# cpg-4 (Chondroitin proteoglycan 4) in Caenorhabditis elegans [O16883]

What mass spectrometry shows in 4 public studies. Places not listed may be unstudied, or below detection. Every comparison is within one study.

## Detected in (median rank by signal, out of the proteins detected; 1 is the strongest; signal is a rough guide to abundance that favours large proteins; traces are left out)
• whole organism: #3000 of 4500 (1 study)

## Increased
• whole adult C. elegans worms; day 5 vs day 1 of adulthood, wild type: 2.2× (n=4)
• whole adult C. elegans worms; day 15 vs day 1 of adulthood, wild type: 2.4× (n=4)
• whole adult Caenorhabditis elegans worms fed E. coli HT115; adult day 12 vs adult day 2, both control RNAi: 1.9× (n=5)
• whole 4-day-old adult Caenorhabditis elegans EG1285 unc-47p::GFP GABAergic reporter worms; 200 µg/mL silica nanoparticles vs water mock control: 1.7× (n=6)

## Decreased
• whole adult Caenorhabditis elegans worms fed E. coli HT115; tif-1A RNAi vs control RNAi at adult day 12: 1.6× (n=5)